# Complement factor I preproprotein (CFI), Macaca mulatta

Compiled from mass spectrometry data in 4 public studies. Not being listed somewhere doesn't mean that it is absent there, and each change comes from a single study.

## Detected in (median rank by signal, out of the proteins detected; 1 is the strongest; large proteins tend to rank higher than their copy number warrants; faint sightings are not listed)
  seminal plasma  no. 130 of 1600 (1 study)
  cerebrospinal fluid  no. 160 of 750 (1 study)
  aqueous humor  no. 100 of 170 (1 study)

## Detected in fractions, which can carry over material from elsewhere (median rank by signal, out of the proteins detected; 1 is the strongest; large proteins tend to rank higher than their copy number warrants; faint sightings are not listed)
  amniotic fluid, depleted of abundant proteins  no. 100 of 1300 (1 study)

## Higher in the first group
  rejection ongoing vs surviving non-rejected graft, in aqueous humor of rhesus macaques with porcine corneal xenografts: 4.5x (n=5)
  graft rejection vs surviving non-rejected graft, in aqueous humor of rhesus macaques with porcine corneal xenografts: 3.6x (n=5)

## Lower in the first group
  gestation day 110 vs day 85, in albumin-depleted amniotic fluid from pregnant rhesus macaques: 1.5x (n=7)